fumC (Fumarate hydratase class II) in Acinetobacter baumannii

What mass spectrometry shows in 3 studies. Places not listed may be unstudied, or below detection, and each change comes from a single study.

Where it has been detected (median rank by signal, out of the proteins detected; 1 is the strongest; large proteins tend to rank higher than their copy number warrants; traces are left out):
• cultured cells: rank 360 of 1800 (3 studies, 350 to 570)

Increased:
• xanthocillin X-resistant mutants vs wild type — Acinetobacter baumannii ATCC 19606 cells — 1.6× (n=4)
• surA skp degP triple knockout vs wild type — whole-cell lysates of Acinetobacter baumannii AB5075 grown in LB — 1.7× (n=3)